H16_A1019 ABC-type transporter, periplasmic component: SulT family in Cupriavidus necator

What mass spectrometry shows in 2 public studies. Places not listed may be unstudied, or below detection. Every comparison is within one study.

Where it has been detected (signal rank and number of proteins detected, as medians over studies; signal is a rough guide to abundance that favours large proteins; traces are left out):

• cultured cells: rank 680 of 4100 (1 study)

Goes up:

• Cupriavidus necator H16 strain 2071 autotrophic cultures | 5% CO2 vs 0.05% CO2 | quantified only in 2071 5% CO2 (n=3)

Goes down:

• Cupriavidus necator H16 cells from substrate-limited chemostats | dilution rate 0.25 per h vs 0.05 per h, both fructose-limited | 2x (n=4)